Title: Rcl1 (RNA 3'-terminal phosphate cyclase-like protein), Rattus norvegicus

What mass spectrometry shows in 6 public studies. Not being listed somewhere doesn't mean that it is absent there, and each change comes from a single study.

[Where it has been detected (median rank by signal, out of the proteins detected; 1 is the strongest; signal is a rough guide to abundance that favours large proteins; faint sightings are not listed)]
bone marrow mesenchymal stromal cells; no. 3100 of 7300 (1 study)
RCS cells; no. 2200 of 3400 (1 study)
NR8383 cells; no. 4100 of 6000 (1 study)
INS-1E cells; no. 5600 of 10000 (1 study)

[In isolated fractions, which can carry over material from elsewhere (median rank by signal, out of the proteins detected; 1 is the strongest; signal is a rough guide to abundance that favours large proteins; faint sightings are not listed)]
INS-1E cells, nucleus; no. 1900 of 9300 (1 study)

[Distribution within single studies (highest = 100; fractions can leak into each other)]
fractions of INS-1E cells: nucleus 100, membranes 17, whole 13, cytoplasm 3

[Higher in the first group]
bile acid diet (1% w/w, 10 days) vs control diet [colonic epithelial cells isolated from male Wistar Munich rats]: 1.3× (n=5)
6 h after oleic acid vs before treatment [lung tissue of rats]: 1.5× (n=3)
24 h after oleic acid vs before treatment [lung tissue of rats]: 1.5× (n=3)

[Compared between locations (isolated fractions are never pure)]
cytoplasm vs total lysate [Rattus norvegicus INS-1E cells]: 8.3× lower (n=3)
nucleus vs total lysate [Rattus norvegicus INS-1E cells]: 7.2× higher (n=3)